YARS2, Tyrosine--tRNA ligase in Sus scrofa

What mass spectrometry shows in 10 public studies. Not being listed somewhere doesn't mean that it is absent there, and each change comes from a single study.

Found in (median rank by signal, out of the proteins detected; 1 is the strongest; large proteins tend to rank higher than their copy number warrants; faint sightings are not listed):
- anterior pituitary cells: rank 1400 of 6400 (1 study)
- granulosa cells: rank 1400 of 3100 (1 study)
- cecum: rank 1600 of 3500 (1 study)
- IPEC-J2 cells: rank 1300 of 2000 (1 study)
- liver: rank 2300 of 5600 (1 study)
- cerebral cortex: rank 2200 of 4600 (1 study)
- pancreatic ductal organoids: rank 2900 of 8300 (1 study)
- proximal colon: rank 2200 of 3500 (1 study)
- pancreas: rank 3500 of 6500 (2 studies, 3400 to 3500)
- caudate nucleus: rank 3100 of 5100 (1 study)
- pituitary gland: rank 4400 of 6400 (1 study)